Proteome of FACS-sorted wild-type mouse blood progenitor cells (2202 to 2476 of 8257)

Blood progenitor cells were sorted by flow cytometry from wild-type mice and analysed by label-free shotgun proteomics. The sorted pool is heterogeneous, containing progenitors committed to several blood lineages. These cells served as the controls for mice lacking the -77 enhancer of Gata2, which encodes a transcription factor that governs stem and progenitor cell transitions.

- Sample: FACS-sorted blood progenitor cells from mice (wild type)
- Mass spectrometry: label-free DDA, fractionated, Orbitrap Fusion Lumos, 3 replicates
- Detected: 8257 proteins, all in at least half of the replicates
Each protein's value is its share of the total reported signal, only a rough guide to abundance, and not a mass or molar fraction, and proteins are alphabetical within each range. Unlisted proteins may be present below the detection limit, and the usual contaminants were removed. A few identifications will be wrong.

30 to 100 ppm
{"gene_name": "Aacs", "protein": "Acetoacetyl-CoA synthetase"}
{"gene_name": "Acp6", "protein": "Lysophosphatidic acid phosphatase type 6"}
{"gene_name": "Afp", "protein": "Alpha-fetoprotein"}
{"gene_name": "Agfg1", "protein": "Arf-GAP domain and FG repeat-containing protein 1"}
{"gene_name": "Akr1b10", "protein": "aldose reductase"}
{"gene_name": "Akr7a2", "protein": "Aflatoxin B1 aldehyde reductase member 2"}
{"gene_name": "Akt1", "protein": "RAC-alpha serine/threonine-protein kinase"}
{"gene_name": "Alad", "protein": "Delta-aminolevulinic acid dehydratase"}
{"gene_name": "Anapc7", "protein": "Anaphase-promoting complex subunit 7"}
{"gene_name": "Ank2", "protein": "Ankyrin-2"}
{"gene_name": "Anln", "protein": "Anillin"}
{"gene_name": "Ap1g2", "protein": "AP-1 complex subunit gamma-like 2"}
{"gene_name": "Ap3m1", "protein": "AP-3 complex subunit mu-1"}
{"gene_name": "Arap1", "protein": "Arf-GAP with Rho-GAP domain, ANK repeat and PH domain-containing protein 1"}
{"gene_name": "Arfgef1", "protein": "Brefeldin A-inhibited guanine nucleotide-exchange protein 1"}
{"gene_name": "Arhgap15", "protein": "Rho GTPase-activating protein 15"}
{"gene_name": "Arhgap25", "protein": "Rho GTPase-activating protein 25"}
{"gene_name": "Arhgap30", "protein": "Rho GTPase-activating protein 30"}
{"gene_name": "Armc10", "protein": "Armadillo repeat-containing protein 10"}
{"gene_name": "Arrb1", "protein": "Beta-arrestin-1"}
{"gene_name": "Arsb", "protein": "Arylsulfatase B"}
{"gene_name": "Asah1", "protein": "Acid ceramidase"}
{"gene_name": "Asap1", "protein": "Arf-GAP with SH3 domain, ANK repeat and PH domain-containing protein 1"}
{"gene_name": "Ascc3", "protein": "Activating signal cointegrator 1 complex subunit 3"}
{"gene_name": "Asl", "protein": "Argininosuccinate lyase"}
{"gene_name": "Asph", "protein": "Aspartyl/asparaginyl beta-hydroxylase"}
{"gene_name": "Aspscr1", "protein": "Tether containing UBX domain for GLUT4"}
{"gene_name": "Atad2b", "protein": "ATPase family, AAA domain containing 2B"}
{"gene_name": "Atg7", "protein": "Ubiquitin-like modifier-activating enzyme ATG7"}
{"gene_name": "Atp5mf", "protein": "ATP synthase F(0) complex subunit f, mitochondrial"}
{"gene_name": "Atp5mk", "protein": "ATP synthase F(0) complex subunit k, mitochondrial"}
{"gene_name": "Atp6v0d1", "protein": "V-type proton ATPase subunit d 1"}
{"gene_name": "Atp6v1g1", "protein": "V-type proton ATPase subunit G 1"}
{"gene_name": "B2m", "protein": "Beta-2-microglobulin"}
{"gene_name": "Babam2", "protein": "BRISC and BRCA1-A complex member 2"}
{"gene_name": "Basp1", "protein": "Brain acid soluble protein 1"}
{"gene_name": "Bccip", "protein": "BRCA2 and CDKN1A-interacting protein"}
{"gene_name": "Bloc1s2", "protein": "Biogenesis of lysosome-related organelles complex 1 subunit 2"}
{"gene_name": "Bola1", "protein": "BolA-like protein 1"}
{"gene_name": "Brd2", "protein": "Bromodomain-containing protein 2"}
{"gene_name": "Brd3", "protein": "Bromodomain-containing protein 3"}
{"gene_name": "Bsg", "protein": "Basigin"}
{"gene_name": "Camk2g", "protein": "Calcium/calmodulin-dependent protein kinase type II subunit gamma"}
{"gene_name": "Casp7", "protein": "Caspase-7"}
{"gene_name": "Cbfa2t3", "protein": "Protein CBFA2T3"}
{"gene_name": "Cc2d1b", "protein": "Coiled-coil and C2 domain-containing protein 1B"}
{"gene_name": "Ccdc86", "protein": "Coiled-coil domain-containing protein 86"}
{"gene_name": "Ccnt1", "protein": "Cyclin-T1"}
{"gene_name": "Cd48", "protein": "CD48 antigen"}
{"gene_name": "Cdk7", "protein": "Cyclin-dependent kinase 7"}
{"gene_name": "Cdkn2aip", "protein": "CDKN2A-interacting protein"}
{"gene_name": "Cebpe", "protein": "CCAAT/enhancer-binding protein epsilon"}
{"gene_name": "Chek2", "protein": "Serine/threonine-protein kinase Chk2"}
{"gene_name": "Cisd2", "protein": "CDGSH iron-sulfur domain-containing protein 2"}
{"gene_name": "Cmtm7", "protein": "CKLF-like MARVEL transmembrane domain containing 7"}
{"gene_name": "Cnot3", "protein": "CCR4-NOT transcription complex subunit 3"}
{"gene_name": "Cnot9", "protein": "CCR4-NOT transcription complex subunit 9"}
{"gene_name": "Commd3", "protein": "COMM domain-containing protein 3"}
{"gene_name": "Cpsf7", "protein": "Cleavage and polyadenylation specificity factor subunit 7"}
{"gene_name": "Creb1", "protein": "Cyclic AMP-responsive element-binding protein 1"}
{"gene_name": "Crk", "protein": "Adapter molecule crk"}
{"gene_name": "Csnk1a1", "protein": "Casein kinase I isoform alpha"}
{"gene_name": "Cul4a", "protein": "Cullin-4A"}
{"gene_name": "Cwf19l1", "protein": "CWF19-like protein 1"}
{"gene_name": "Cyb5a", "protein": "Cytochrome b5"}
{"gene_name": "Dars2", "protein": "Aspartate--tRNA ligase, mitochondrial"}
{"gene_name": "Dctd", "protein": "Deoxycytidylate deaminase"}
{"gene_name": "Dctpp1", "protein": "dCTP pyrophosphatase 1"}
{"gene_name": "Ddx41", "protein": "Probable ATP-dependent RNA helicase DDX41"}
{"gene_name": "Ddx54", "protein": "ATP-dependent RNA helicase DDX54"}
{"gene_name": "Dhodh", "protein": "Dihydroorotate dehydrogenase (quinone), mitochondrial"}
{"gene_name": "Dhx16", "protein": "Pre-mRNA-splicing factor ATP-dependent RNA helicase DHX16"}
{"gene_name": "Dhx8", "protein": "ATP-dependent RNA helicase DHX8"}
{"gene_name": "Dpp9", "protein": "Dipeptidyl peptidase 9"}
{"gene_name": "Dtd2", "protein": "D-aminoacyl-tRNA deacylase 2"}
{"gene_name": "Dynlrb1", "protein": "Dynein light chain roadblock-type 1"}
{"gene_name": "Dynlt1", "protein": "Dynein light chain Tctex-type 1"}
{"gene_name": "Ech1", "protein": "Delta(3,5)-Delta(2,4)-dienoyl-CoA isomerase, mitochondrial"}
{"gene_name": "Eef2k", "protein": "Eukaryotic elongation factor 2 kinase"}
{"gene_name": "Eif2b2", "protein": "Translation initiation factor eIF2B subunit beta"}
{"gene_name": "Emc8", "protein": "ER membrane protein complex subunit 8"}
{"gene_name": "Eml2", "protein": "Echinoderm microtubule-associated protein-like 2"}
{"gene_name": "Exoc4", "protein": "Exocyst complex component 4"}
{"gene_name": "Exosc4", "protein": "Exosome complex component RRP41"}
{"gene_name": "Exosc5", "protein": "Exosome complex component RRP46"}
{"gene_name": "Faf1", "protein": "FAS-associated factor 1"}
{"gene_name": "Fam114a2", "protein": "Protein FAM114A2"}
{"gene_name": "Fam98a", "protein": "Protein FAM98A"}
{"gene_name": "Far1", "protein": "Fatty acyl-CoA reductase 1"}
{"gene_name": "Fth1", "protein": "Ferritin heavy chain"}
{"gene_name": "Gbf1", "protein": "Golgi-specific brefeldin A-resistance guanine nucleotide exchange factor 1"}
{"gene_name": "Gcc2", "protein": "GRIP and coiled-coil domain-containing protein 2"}
{"gene_name": "Gclm", "protein": "Glutamate--cysteine ligase regulatory subunit"}
{"gene_name": "Gemin4", "protein": "Gem (Nuclear organelle) associated protein 4"}
{"gene_name": "Gga2", "protein": "ADP-ribosylation factor-binding protein GGA2"}
{"gene_name": "Gm2a", "protein": "Ganglioside GM2 activator"}
{"gene_name": "Gtf2e1", "protein": "General transcription factor IIE subunit 1"}
{"gene_name": "Gvin1", "protein": "GTPase, very large interferon inducible 1"}
{"gene_name": "Hgs", "protein": "Hepatocyte growth factor-regulated tyrosine kinase substrate"}
{"gene_name": "Hibadh", "protein": "3-hydroxyisobutyrate dehydrogenase, mitochondrial"}
{"gene_name": "Hook3", "protein": "Protein Hook homolog 3"}
{"gene_name": "Hsdl2", "protein": "Hydroxysteroid dehydrogenase-like protein 2"}
{"gene_name": "Ikbkb", "protein": "Inhibitor of nuclear factor kappa-B kinase subunit beta"}
{"gene_name": "Irf3", "protein": "Interferon regulatory factor 3"}
{"gene_name": "Ist1", "protein": "IST1 homolog"}
{"gene_name": "Itga6", "protein": "Integrin alpha-6"}
{"gene_name": "Jak3", "protein": "Tyrosine-protein kinase JAK3"}
{"gene_name": "Kdm2a", "protein": "Lysine-specific demethylase 2A"}
{"gene_name": "Kgd4", "protein": "Alpha-ketoglutarate dehydrogenase component 4"}
{"gene_name": "Kif13b", "protein": "Kinesin-like protein"}
{"gene_name": "Kif22", "protein": "Kinesin-like protein KIF22"}
{"gene_name": "Kifc5b", "protein": "Kinesin-like protein"}
{"gene_name": "Lactb", "protein": "Serine beta-lactamase-like protein LACTB, mitochondrial"}
{"gene_name": "Lamtor5", "protein": "Ragulator complex protein LAMTOR5"}
{"gene_name": "Lin28a", "protein": "Protein lin-28 homolog A"}
{"gene_name": "Lrch4", "protein": "Leucine-rich repeat and calponin homology domain-containing protein 4"}
{"gene_name": "Lxn", "protein": "Latexin"}
{"gene_name": "Lyn", "protein": "Tyrosine-protein kinase Lyn"}
{"gene_name": "Manba", "protein": "Beta-mannosidase"}
{"gene_name": "Mapkapk3", "protein": "MAP kinase-activated protein kinase 3"}
{"gene_name": "Med24", "protein": "Mediator of RNA polymerase II transcription subunit 24"}
{"gene_name": "Mepce", "protein": "7SK snRNA methylphosphate capping enzyme"}
{"gene_name": "Mia3", "protein": "Transport and Golgi organization protein 1 homolog"}
{"gene_name": "Micall2", "protein": "MICAL-like protein 2"}
{"gene_name": "Mlh1", "protein": "DNA mismatch repair protein Mlh1"}
{"gene_name": "Mms19", "protein": "MMS19 nucleotide excision repair protein homolog"}
{"gene_name": "Mocs3", "protein": "Adenylyltransferase and sulfurtransferase MOCS3"}
{"gene_name": "Mpp1", "protein": "55 kDa erythrocyte membrane protein"}
{"gene_name": "Mrfap1", "protein": "MORF4 family-associated protein 1"}
{"gene_name": "Mrpl1", "protein": "Large ribosomal subunit protein uL1m"}
{"gene_name": "Mrpl13", "protein": "Large ribosomal subunit protein uL13m"}
{"gene_name": "Mrpl37", "protein": "Large ribosomal subunit protein mL37"}
{"gene_name": "Mrpl39", "protein": "Large ribosomal subunit protein mL39"}
{"gene_name": "Mrps30", "protein": "Large ribosomal subunit protein mL65"}
{"gene_name": "Mrps7", "protein": "Small ribosomal subunit protein uS7m"}
{"gene_name": "Msra", "protein": "Mitochondrial peptide methionine sulfoxide reductase"}
{"gene_name": "Mtmr3", "protein": "Phosphatidylinositol-3,5-bisphosphate 3-phosphatase MTMR3"}
{"gene_name": "Mvp", "protein": "Major vault protein"}
{"gene_name": "Mycbp", "protein": "c-Myc-binding protein"}
{"gene_name": "Mycbp2", "protein": "E3 ubiquitin-protein ligase MYCBP2"}
{"gene_name": "Mydgf", "protein": "Myeloid-derived growth factor"}
{"gene_name": "Nadk2", "protein": "NAD kinase 2, mitochondrial"}
{"gene_name": "Nae1", "protein": "NEDD8-activating enzyme E1 regulatory subunit"}
{"gene_name": "Naxd", "protein": "ATP-dependent (S)-NAD(P)H-hydrate dehydratase"}
{"gene_name": "Ncln", "protein": "BOS complex subunit NCLN"}
{"gene_name": "Ncoa2", "protein": "Nuclear receptor coactivator 2"}
{"gene_name": "Ndc1", "protein": "Nucleoporin NDC1"}
{"gene_name": "Ndufa12", "protein": "NADH dehydrogenase [ubiquinone] 1 alpha subcomplex subunit 12"}
{"gene_name": "Ndufa13", "protein": "NADH dehydrogenase [ubiquinone] 1 alpha subcomplex subunit 13"}
{"gene_name": "Ndufaf2", "protein": "NADH dehydrogenase [ubiquinone] 1 alpha subcomplex assembly factor 2"}
{"gene_name": "Ndufb5", "protein": "NADH dehydrogenase [ubiquinone] 1 beta subcomplex subunit 5, mitochondrial"}
{"gene_name": "Ndufb9", "protein": "NADH dehydrogenase [ubiquinone] 1 beta subcomplex subunit 9"}
{"gene_name": "Ndufc2", "protein": "NADH dehydrogenase [ubiquinone] 1 subunit C2"}
{"gene_name": "Ndufs4", "protein": "NADH dehydrogenase [ubiquinone] iron-sulfur protein 4, mitochondrial"}
{"gene_name": "Nelfb", "protein": "Negative elongation factor B"}
{"gene_name": "Nfu1", "protein": "NFU1 iron-sulfur cluster scaffold homolog, mitochondrial"}
{"gene_name": "Nif3l1", "protein": "NIF3-like protein 1"}
{"gene_name": "Nme4", "protein": "Nucleoside diphosphate kinase, mitochondrial"}
{"gene_name": "Noc2l", "protein": "Nucleolar complex protein 2 homolog"}
{"gene_name": "Noc4l", "protein": "Nucleolar complex protein 4 homolog"}
{"gene_name": "Npl", "protein": "N-acetylneuraminate lyase"}
{"gene_name": "Nt5c3b", "protein": "7-methylguanosine phosphate-specific 5'-nucleotidase"}
{"gene_name": "Nub1", "protein": "NEDD8 ultimate buster 1"}
{"gene_name": "Nup43", "protein": "Nucleoporin Nup43"}
{"gene_name": "Nup58", "protein": "Nucleoporin p58/p45"}
{"gene_name": "Ociad1", "protein": "OCIA domain-containing protein 1"}
{"gene_name": "Oga", "protein": "Protein O-GlcNAcase"}
{"gene_name": "Osbpl8", "protein": "Oxysterol-binding protein-related protein 8"}
{"gene_name": "Osgep", "protein": "tRNA N6-adenosine threonylcarbamoyltransferase"}
{"gene_name": "P4ha1", "protein": "Prolyl 4-hydroxylase subunit alpha-1"}
{"gene_name": "Pafah1b3", "protein": "Platelet-activating factor acetylhydrolase IB subunit alpha1"}
{"gene_name": "Palm", "protein": "Paralemmin-1"}
{"gene_name": "Papss1", "protein": "Bifunctional 3'-phosphoadenosine 5'-phosphosulfate synthase 1"}
{"gene_name": "Pbk", "protein": "Lymphokine-activated killer T-cell-originated protein kinase"}
{"gene_name": "Pcf11", "protein": "Pre-mRNA cleavage complex 2 protein Pcf11"}
{"gene_name": "Pcyox1", "protein": "Prenylcysteine oxidase 1"}
{"gene_name": "Pdcl3", "protein": "Phosducin-like protein 3"}
{"gene_name": "Pde12", "protein": "2',5'-phosphodiesterase 12"}
{"gene_name": "Pdia5", "protein": "Protein disulfide-isomerase A5"}
{"gene_name": "Pdlim1", "protein": "PDZ and LIM domain protein 1"}
{"gene_name": "Pgm3", "protein": "Phosphoacetylglucosamine mutase"}
{"gene_name": "Phip", "protein": "PH-interacting protein"}
{"gene_name": "Pi4ka", "protein": "Phosphatidylinositol 4-kinase alpha"}
{"gene_name": "Pik3r4", "protein": "Phosphoinositide 3-kinase regulatory subunit 4"}
{"gene_name": "Pno1", "protein": "RNA-binding protein PNO1"}
{"gene_name": "Polr1b", "protein": "DNA-directed RNA polymerase I subunit RPA2"}
{"gene_name": "Polr1c", "protein": "DNA-directed RNA polymerases I and III subunit RPAC1"}
{"gene_name": "Polr1g", "protein": "DNA-directed RNA polymerase I subunit RPA34"}
{"gene_name": "Polr2g", "protein": "DNA-directed RNA polymerase II subunit RPB7"}
{"gene_name": "Polr3a", "protein": "DNA-directed RNA polymerase"}
{"gene_name": "Pomp", "protein": "Proteasome maturation protein"}
{"gene_name": "Ppme1", "protein": "Protein phosphatase methylesterase 1"}
{"gene_name": "Ppp1r14b", "protein": "Protein phosphatase 1 regulatory subunit 14B"}
{"gene_name": "Ppp2r5a", "protein": "Serine/threonine-protein phosphatase 2A 56 kDa regulatory subunit alpha isoform"}
{"gene_name": "Prpf38b", "protein": "Pre-mRNA-splicing factor 38B"}
{"gene_name": "Prpsap1", "protein": "Phosphoribosyl pyrophosphate synthase-associated protein 1"}
{"gene_name": "Psmb10", "protein": "Proteasome subunit beta type-10"}
{"gene_name": "Psmd10", "protein": "26S proteasome non-ATPase regulatory subunit 10"}
{"gene_name": "Psph", "protein": "Phosphoserine phosphatase"}
{"gene_name": "Ptpn1", "protein": "Tyrosine-protein phosphatase non-receptor type 1"}
{"gene_name": "Ptpn2", "protein": "Tyrosine-protein phosphatase non-receptor type 2"}
{"gene_name": "Rab10", "protein": "Ras-related protein Rab-10"}
{"gene_name": "Rab27a", "protein": "Ras-related protein Rab-27A"}
{"gene_name": "Rbbp5", "protein": "Retinoblastoma-binding protein 5"}
{"gene_name": "Rbpj", "protein": "Recombining binding protein suppressor of hairless"}
{"gene_name": "Rbx1", "protein": "E3 ubiquitin-protein ligase RBX1"}
{"gene_name": "Rela", "protein": "Transcription factor p65"}
{"gene_name": "Rexo4", "protein": "RNA exonuclease 4"}
{"gene_name": "Rnaset2b/Rnaset2a", "protein": "Ribonuclease T2-B"}
{"gene_name": "Rnps1", "protein": "RNA-binding protein with serine-rich domain 1"}
{"gene_name": "Scaf11", "protein": "SR-related CTD-associated factor 11"}
{"gene_name": "Scaf4", "protein": "SR-related and CTD-associated factor 4"}
{"gene_name": "Scrib", "protein": "Protein scribble homolog"}
{"gene_name": "Sec23a", "protein": "Protein transport protein Sec23A"}
{"gene_name": "Sec62", "protein": "Translocation protein SEC62"}
{"gene_name": "Setd3", "protein": "Actin-histidine N-methyltransferase"}
{"gene_name": "Sf3b4", "protein": "Splicing factor 3B subunit 4"}
{"gene_name": "Sipa1", "protein": "Signal-induced proliferation-associated protein 1"}
{"gene_name": "Slc16a1", "protein": "Monocarboxylate transporter 1"}
{"gene_name": "Slc25a1", "protein": "Tricarboxylate transport protein, mitochondrial"}
{"gene_name": "Slc25a24", "protein": "Mitochondrial adenyl nucleotide antiporter SLC25A24"}
{"gene_name": "Slfn9", "protein": "Schlafen family member 9"}
{"gene_name": "Smad2", "protein": "Mothers against decapentaplegic homolog 2"}
{"gene_name": "Smarcal1", "protein": "SWI/SNF-related matrix-associated actin-dependent regulator of chromatin subfamily A-like protein 1"}
{"gene_name": "Smc5", "protein": "Structural maintenance of chromosomes protein 5"}
{"gene_name": "Smc6", "protein": "Structural maintenance of chromosomes protein 6"}
{"gene_name": "Smpd4", "protein": "Sphingomyelin phosphodiesterase 4"}
{"gene_name": "Smyd5", "protein": "Protein-lysine N-trimethyltransferase SMYD5"}
{"gene_name": "Snx9", "protein": "Sorting nexin-9"}
{"gene_name": "Sp1", "protein": "Transcription factor Sp1"}
{"gene_name": "Spout1", "protein": "28S rRNA (uridine-N(3))-methyltransferase"}
{"gene_name": "Srp19", "protein": "Signal recognition particle 19 kDa protein"}
{"gene_name": "Srsf9", "protein": "Serine/arginine-rich splicing factor 9"}
{"gene_name": "Ssbp1", "protein": "Single-stranded DNA-binding protein, mitochondrial"}
{"gene_name": "Stau1", "protein": "Double-stranded RNA-binding protein Staufen homolog 1"}
{"gene_name": "Stfa2", "protein": "Stefin-2"}
{"gene_name": "Stim1", "protein": "Stromal interaction molecule 1"}
{"gene_name": "Stk38", "protein": "Serine/threonine-protein kinase 38"}
{"gene_name": "Stt3b", "protein": "Dolichyl-diphosphooligosaccharide--protein glycosyltransferase subunit STT3B"}
{"gene_name": "Surf6", "protein": "Surfeit locus protein 6"}
{"gene_name": "Svil", "protein": "Supervillin"}
{"gene_name": "Syne3", "protein": "Nesprin-3"}
{"gene_name": "Tacc1", "protein": "Transforming acidic coiled-coil-containing protein 1"}
{"gene_name": "Taf15", "protein": "TAF15 RNA polymerase II, TATA box binding protein (TBP)-associated factor"}
{"gene_name": "Tars2", "protein": "Threonine--tRNA ligase, mitochondrial"}
{"gene_name": "Tgfb1", "protein": "Transforming growth factor beta-1 proprotein"}
{"gene_name": "Thoc7", "protein": "THO complex subunit 7 homolog"}
{"gene_name": "Thyn1", "protein": "Thymocyte nuclear protein 1"}
{"gene_name": "Tm9sf3", "protein": "Transmembrane 9 superfamily member 3"}
{"gene_name": "Tmco1", "protein": "Calcium load-activated calcium channel"}
{"gene_name": "Tmx3", "protein": "Protein disulfide-isomerase TMX3"}
{"gene_name": "Tnfaip8", "protein": "Tumor necrosis factor alpha-induced protein 8"}
{"gene_name": "Trip11", "protein": "Thyroid hormone receptor interactor 11"}
{"gene_name": "Trir", "protein": "Telomerase RNA component interacting RNase"}
{"gene_name": "Trmt1", "protein": "tRNA (guanine(26)-N(2))-dimethyltransferase"}
{"gene_name": "Trmt6", "protein": "tRNA (adenine(58)-N(1))-methyltransferase non-catalytic subunit TRM6"}
{"gene_name": "Ttf2", "protein": "Transcription termination factor 2"}
{"gene_name": "Tut1", "protein": "Speckle targeted PIP5K1A-regulated poly(A) polymerase"}
{"gene_name": "Tyms", "protein": "Thymidylate synthase"}
{"gene_name": "Uba3", "protein": "NEDD8-activating enzyme E1 catalytic subunit"}
{"gene_name": "Ufl1", "protein": "E3 UFM1-protein ligase 1"}
{"gene_name": "Unc45a", "protein": "Protein unc-45 homolog A"}
{"gene_name": "Upf2", "protein": "Regulator of nonsense transcripts 2"}
{"gene_name": "Vps13a", "protein": "Intermembrane lipid transfer protein VPS13A"}
{"gene_name": "Vps25", "protein": "Vacuolar protein-sorting-associated protein 25"}
{"gene_name": "Wasf2", "protein": "Actin-binding protein WASF2"}
{"gene_name": "Wdr11", "protein": "WD repeat-containing protein 11"}
{"gene_name": "Wdr33", "protein": "pre-mRNA 3' end processing protein WDR33"}
{"gene_name": "Xrcc1", "protein": "DNA repair protein XRCC1"}
{"gene_name": "Zbed5", "protein": "Uncharacterized protein"}
{"gene_name": "Zeb2", "protein": "Zinc finger E-box-binding homeobox 2"}
{"gene_name": "Zmym4", "protein": "Zinc finger MYM-type protein 4"}
{"gene_name": "Znf326", "protein": "DBIRD complex subunit ZNF326"}
{"gene_name": "Znf592", "protein": "Zinc finger protein 592"}
{"gene_name": "Zranb2", "protein": "Zinc finger Ran-binding domain-containing protein 2"}